== UQCRC1, Cytochrome b-c1 complex subunit 1, mitochondrial in Ictidomys tridecemlineatus ==

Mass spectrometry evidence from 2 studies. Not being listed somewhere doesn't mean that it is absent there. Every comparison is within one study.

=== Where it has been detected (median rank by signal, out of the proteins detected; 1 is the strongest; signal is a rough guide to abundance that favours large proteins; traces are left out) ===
• skeletal muscle fibers [rank 49 of 2600 (1 study)]

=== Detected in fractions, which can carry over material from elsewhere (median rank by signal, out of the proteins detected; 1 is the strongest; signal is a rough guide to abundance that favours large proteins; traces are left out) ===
• heart, organelle-enriched fraction [rank 10 of 110 (1 study)]
• quadriceps muscle, organelle-enriched fraction [rank 19 of 78 (1 study)]